**BT_3904, Putative multidrug resistance protein, Bacteroides thetaiotaomicron [Q8A0W7]**

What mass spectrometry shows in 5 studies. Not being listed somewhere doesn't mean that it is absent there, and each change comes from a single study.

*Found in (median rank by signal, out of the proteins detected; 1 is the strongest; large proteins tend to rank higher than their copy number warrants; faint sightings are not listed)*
- cultured cells (Bacteroides thetaiotaomicron with Agathobacter rectalis); #470 of 2000 (1 study)
- cultured cells; #590 of 1900 (4 studies, 360 to 870)

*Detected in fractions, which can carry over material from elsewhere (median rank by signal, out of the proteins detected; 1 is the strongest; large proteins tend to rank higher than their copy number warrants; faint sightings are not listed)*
- cultured cells, membranes; #590 of 3200 (1 study)

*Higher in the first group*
- egg-white protein vs glucose as sole carbon source, in Bacteroides thetaiotaomicron VPI-5482 cultures in minimal medium: 2.9x (n=3)
- mucin vs glucose as sole carbon source, in Bacteroides thetaiotaomicron VPI-5482 cultures in minimal medium: 5.4x (n=3)
- soy protein vs glucose as sole carbon source, in Bacteroides thetaiotaomicron VPI-5482 cultures in minimal medium: 5.7x (n=3)
- yeast protein vs glucose as sole carbon source, in Bacteroides thetaiotaomicron VPI-5482 cultures in minimal medium: 6.3x (n=3)

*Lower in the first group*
- egg-white protein vs yeast protein as sole carbon source, in Bacteroides thetaiotaomicron VPI-5482 cultures in minimal medium: 2.1x (n=4)